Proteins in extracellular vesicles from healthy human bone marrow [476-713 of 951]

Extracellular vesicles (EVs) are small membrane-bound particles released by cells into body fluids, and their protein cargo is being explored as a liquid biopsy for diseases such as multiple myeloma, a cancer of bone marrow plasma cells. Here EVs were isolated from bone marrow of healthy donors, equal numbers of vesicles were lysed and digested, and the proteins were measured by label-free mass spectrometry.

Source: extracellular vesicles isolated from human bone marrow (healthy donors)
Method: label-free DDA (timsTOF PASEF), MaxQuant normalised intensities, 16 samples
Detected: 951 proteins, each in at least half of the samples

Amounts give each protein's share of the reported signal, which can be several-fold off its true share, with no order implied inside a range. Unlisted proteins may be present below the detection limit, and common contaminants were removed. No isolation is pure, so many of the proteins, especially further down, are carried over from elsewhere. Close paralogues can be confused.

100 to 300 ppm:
symbol	accession	usual location
ACAT1	P24752	mitochondrion
AHNAK	Q09666	nucleus
AMBP	P02760	secreted and endoplasmic reticulum
ANPEP	P15144	cell membrane
ANXA4	P09525	zymogen granule membrane
APOD	P05090	secreted
ARF6	P62330	cytoplasm and cytosol
ARG1	P05089	cytoplasm and cytoplasmic granule
ARPC3	O15145	cytoplasm and cytoskeleton
ATP5F1C	P36542	mitochondrion
ATP5MF	P56134	mitochondrion
ATP5PO	P48047	mitochondrion
BLMH	Q13867	cytoplasm and cytoplasmic granule
BLVRB	P30043	cytoplasm
BPI	P17213	secreted and cytoplasmic granule membrane
BST2	Q10589	Golgi and cell membrane
C1QA	P02745	secreted and cell surface
CAND1	Q86VP6	cytoplasm and nucleus
CAPN1	P07384	cytoplasm and cell membrane
CIB1	Q99828	membrane and cell membrane
CNN2	Q99439	
CNPY2	Q9Y2B0	endoplasmic reticulum
CPNE3	O75131	nucleus and cytoplasm
CRYAB	P02511	cytoplasm and nucleus
CYB5A	P00167	endoplasmic reticulum and microsome membrane
CYC1	P08574	mitochondrion
DBI	P07108	endoplasmic reticulum and Golgi
DSP	P15924	cell junction and desmosome
EEF1G	P26641	
EIF4A1/EIF4A2	P60842	cytoplasm and perinuclear region
ERAP1	Q9NZ08	endoplasmic reticulum
ETFA	P13804	mitochondrion
FCER1G	P30273	cell membrane
FCN2	Q15485	secreted
GGT1/GGT2P/GGT3P	P19440	cell membrane
GP5	P40197	membrane
GPLD1	P80108	secreted
HSP90AA1	P07900	nucleus and cytoplasm
IGLV4-69	A0A075B6H9	secreted and cell membrane
ITIH1	P19827	secreted
KALRN	O60229	cytoplasm and cytoskeleton
LIMS1	P48059	cell junction and focal adhesion
LMAN1	P49257	endoplasmic reticulum and Golgi
LTBP1	Q14766	secreted and extracellular space
MARCKS	P29966	cell membrane and cytoplasm
MASP1	P48740	secreted
MYO1G	B0I1T2	cell membrane and cell projection
NCEH1	Q6PIU2	cell membrane and microsome
NHERF1	O14745	cytoplasm and apical cell membrane
NNT	Q13423	mitochondrion
PLEC	Q15149	cytoplasm and cytoskeleton
PLEK	P08567	
PPIF	P30405	mitochondrion
PRXL2A	Q9BRX8	cytoplasm and secreted
PSMA5	P28066	cytoplasm and nucleus
PSMA7/PSMA8	O14818	cytoplasm and nucleus
RAB2A	P61019	endoplasmic reticulum and melanosome
RAB5B	P61020	cell membrane and early endosome membrane
RALB	P11234	cell membrane and midbody
RPS18	P62269	cytoplasm
S100A10	P60903	
SEC22B	O75396	endoplasmic reticulum and Golgi
SIRPA	P78324	membrane
SMIM1	B2RUZ4	cell membrane
SPCS2	Q15005	endoplasmic reticulum
STING1	Q86WV6	endoplasmic reticulum and cytoplasm
TICAM2/TMED7	Q86XR7	cytoplasm and Golgi
TPP1	O14773	lysosome and melanosome
TSPAN9	O75954	membrane
UQCRB	P14927	mitochondrion
UQCRC2	P22695	mitochondrion
VAMP3/VAMP2	Q15836	early endosome membrane and recycling endosome membrane
VCAM1	P19320	cell membrane and secreted
VDAC1	P21796	mitochondrion and cell membrane
YWHAB	P31946	cytoplasm and melanosome

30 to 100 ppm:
symbol	accession	usual location
ABCB6	Q9NP58	cell membrane and mitochondrion
ABHD16A	O95870	membrane
ACADM	P11310	mitochondrion
ADD1	P35611	cytoplasm and cytoskeleton
ADGRE5	P48960	cell membrane and secreted
ALAD	P13716	cytoplasm and cytosol
ALDH1A3	P47895	cytoplasm
ALDH9A1	P49189	cytoplasm and cytosol
ANGPTL6	Q8NI99	secreted
ANO6	Q4KMQ2	cell membrane
APOA4	P06727	secreted
APOC1	P02654	secreted
ARL8B/ARL8A	Q9NVJ2	late endosome membrane and lysosome
ARPC2	O15144	cytoplasm and cytoskeleton
ASAH1	Q13510	lysosome and secreted
ASPH	Q12797	endoplasmic reticulum and sarcoplasmic reticulum membrane
ATP5MG	O75964	mitochondrion
ATP5PF	P18859	mitochondrion
ATP6V0A1	Q93050	cytoplasmic vesicle and clathrin-coated vesicle membrane
ATP6V0D1	P61421	membrane and lysosome
ATP6V1A	P38606	cytoplasm and cytosol
CAD	P27708	cytoplasm and nucleus
CAMP	P49913	secreted and vesicle
CAV1/CAV3	Q03135	Golgi and cell membrane
CCT6A	P40227	cytoplasm
CCT8	P50990	cytoplasm and cytoskeleton
CD74	P04233	cell membrane and endoplasmic reticulum
CD99	P14209	membrane
CES1	P23141	endoplasmic reticulum and cytoplasm
COLEC10	Q9Y6Z7	secreted and Golgi
CORO1B	Q9BR76	cytoplasm and cytoskeleton
CORO1C	Q9ULV4	cell membrane and cell projection
CPNE1	Q99829	nucleus and cytoplasm
CPT1A	P50416	mitochondrion
CSRP1	P21291	nucleus
CSTB	P04080	cytoplasm and nucleus
CTSC	P53634	lysosome
CYRIB	Q9NUQ9	membrane and mitochondrion
DBNL	Q9UJU6	cytoplasm and cytoskeleton
DDAH2	O95865	cytoplasm and mitochondrion
DIAPH1	O60610	cell membrane and cell projection
DNAJC13	O75165	early endosome and early endosome membrane
DSTN	P60981	
DYNLL1	P63167	cytoplasm and cytoskeleton
ECI1	P42126	mitochondrion
EEF1B2	P24534	
EEF2	P13639	cytoplasm and nucleus
EHD1	Q9H4M9	recycling endosome membrane and early endosome membrane
EHD3	Q9NZN3	recycling endosome membrane and cell membrane
EIF5AL1/EIF5A/EIF5A2	Q6IS14	cytoplasm and nucleus
ENTPD1	P49961	membrane and caveola
EPB41L2	O43491	cytoplasm and cytoskeleton
FCGR3B	O75015	cell membrane and secreted
FCN1	O00602	secreted and cell membrane
FHL1	Q13642	cytoplasm and nucleus
FKBP2	P26885	endoplasmic reticulum
G6PD	P11413	cytoplasm and cytosol
GCA	P28676	cytoplasm and cytoplasmic granule membrane
GLIPR2	Q9H4G4	Golgi
GMFG	O60234	
GNAQ	P50148	cell membrane and Golgi
GNB4	Q9HAV0	
GOT2	P00505	mitochondrion and cell membrane
GPD2	P43304	mitochondrion
H2BC21/H2BC3/H2BC17/…	Q16778	nucleus and chromosome
HCK	P08631	lysosome and membrane
HIBADH	P31937	mitochondrion
HLA-DRA	P01903	cell membrane and endoplasmic reticulum
HLA-E	P13747	cell membrane and Golgi
HSD17B11	Q8NBQ5	endoplasmic reticulum and lipid droplet
IDH1	O75874	cytoplasm and cytosol
IGHV1-2	P23083	secreted and cell membrane
IGHV2-70D/IGHV2-70	A0A0C4DH43	secreted and cell membrane
IGHV3-13	P01766	secreted and cell membrane
IGHV3-53/IGHV3-66	P01767	secreted and cell membrane
IGKV3D-20	A0A0C4DH25	secreted and cell membrane
IGKV6-21	A0A0C4DH24	secreted and cell membrane
IGLC7	A0M8Q6	secreted and cell membrane
IGLV1-40	P01703	secreted and cell membrane
IMMT	Q16891	mitochondrion
IQGAP1	P46940	cell membrane and nucleus
IQGAP2	Q13576	
ITGA4	P13612	membrane
ITGA6	P23229	cell membrane
ITGAL	P20701	cell membrane
ITGAM	P11215	cell membrane and membrane raft
ITIH4	Q14624	secreted
KRAS/HRAS	P01116	cell membrane and endomembrane system
LAMTOR1	Q6IAA8	lysosome and late endosome membrane
LASP1	Q14847	cytoplasm and cell cortex
LRPPRC	P42704	mitochondrion and nucleus
LTB4R	Q15722	cell membrane
MFGE8	Q08431	membrane and secreted
MGST1	P10620	endoplasmic reticulum and mitochondrion
MMP9	P14780	secreted and extracellular space
MOGS	Q13724	endoplasmic reticulum
MPP1	Q00013	cell membrane and cell projection
MT-CO2	P00403	mitochondrion
MYL9	P24844	cytoplasm and cytoskeleton
MYO1C	O00159	cytoplasm and nucleus
MZB1	Q8WU39	endoplasmic reticulum and secreted
NAPA	P54920	cell membrane
NCLN	Q969V3	endoplasmic reticulum
ORM2	P19652	secreted
PAICS	P22234	
PARK7	Q99497	cell membrane and cytoplasm
PARP4	Q9UKK3	cytoplasm and nucleus
PDLIM1	O00151	cytoplasm and cytoskeleton
PFKL	P17858	cytoplasm
PFKP	Q01813	cytoplasm
PGLYRP1	O75594	secreted and cytoplasmic granule
PIP4K2A	P48426	cell membrane and nucleus
PLBD1	Q6P4A8	lysosome
PLIN1	O60240	endoplasmic reticulum and lipid droplet
PLS3	P13797	cytoplasm
PPL	O60437	cell junction and desmosome
PPP1CB	P62140	cytoplasm and nucleus
PRDX4	Q13162	cytoplasm and endoplasmic reticulum
PRDX5	P30044	mitochondrion and cytoplasm
PRKCB	P05771	cytoplasm and nucleus
PSMA1	P25786	cytoplasm and nucleus
PSMA3	P25788	cytoplasm and nucleus
PSMA4	P25789	cytoplasm and nucleus
PSMB2	P49721	cytoplasm and nucleus
PTPRJ	Q12913	cell membrane and cell projection
RAN	P62826	nucleus and cytoplasm
RNH1	P13489	cytoplasm and nucleus
RPLP0/RPLP0P6	P05388	nucleus and cytoplasm
RRAS	P10301	cell membrane
S100A11	P31949	cytoplasm and nucleus
S100A4	P26447	secreted and nucleus
SAA4	P35542	secreted
SACM1L	Q9NTJ5	endoplasmic reticulum and Golgi
SCAMP3	O14828	membrane
SCARB2	Q14108	lysosome
SDHA	P31040	mitochondrion
SELP	P16109	cell membrane
SHMT2	P34897	mitochondrion and cytoplasm
SIGLEC1	Q9BZZ2	cell membrane and secreted
SLC2A4	P14672	cell membrane and endomembrane system
SPTAN1	Q13813	cytoplasm and cytoskeleton
SQOR	Q9Y6N5	mitochondrion
STEAP3	Q658P3	endosome membrane
STK24/STK25	Q9Y6E0	cytoplasm and nucleus
STXBP3	O00186	cytoplasm and cytosol
TALDO1	P37837	nucleus and cytoplasm
TCP1	P17987	cytoplasm and cytosol
TECR	Q9NZ01	endoplasmic reticulum
TGFB1	P01137	secreted and extracellular space
TGM2	P21980	cytoplasm and cytosol
THY1	P04216	cell membrane
TM9SF2	Q99805	endosome membrane and Golgi
TMX1	Q9H3N1	endoplasmic reticulum and mitochondrion
TPP2	P29144	cytoplasm and nucleus
TSPAN14	Q8NG11	cell membrane
TST	Q16762	mitochondrion
UBA1	P22314	cytoplasm and mitochondrion
VAMP8	Q9BV40	lysosome and early endosome membrane
VASP	P50552	cytoplasm and cytoskeleton
VDAC3	Q9Y277	mitochondrion and membrane
VNN2	O95498	cell membrane
XRCC5	P13010	nucleus and nucleolus
YWHAQ	P27348	cytoplasm